**Os12g0485800 protein (Os12g0485800) in Oryza sativa [A3CHD9]**

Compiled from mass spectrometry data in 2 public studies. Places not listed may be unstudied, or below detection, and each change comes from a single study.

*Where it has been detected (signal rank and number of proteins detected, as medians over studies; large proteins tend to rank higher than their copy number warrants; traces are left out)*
* seed [rank 1800 of 6000 (1 study)]
* leaf [rank 3100 of 7700 (2 studies, 3000 to 3200)]

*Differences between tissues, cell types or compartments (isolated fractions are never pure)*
* seed vs leaf — Oryza sativa — 1.9-fold higher (n=3)